**Cavia porcellus GALK1 Uncharacterized protein**

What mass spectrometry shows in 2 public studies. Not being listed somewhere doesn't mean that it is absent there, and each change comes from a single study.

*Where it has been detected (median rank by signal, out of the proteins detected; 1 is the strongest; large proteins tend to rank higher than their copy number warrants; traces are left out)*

- choroid | #1200 of 6700 (1 study)
- sclera | #1500 of 6100 (1 study)
- retina | #2100 of 6600 (1 study)

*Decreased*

- left ventricle free wall of guinea pig hearts | aortic constriction plus isoproterenol heart failure vs sham control | 1.3× (n=4)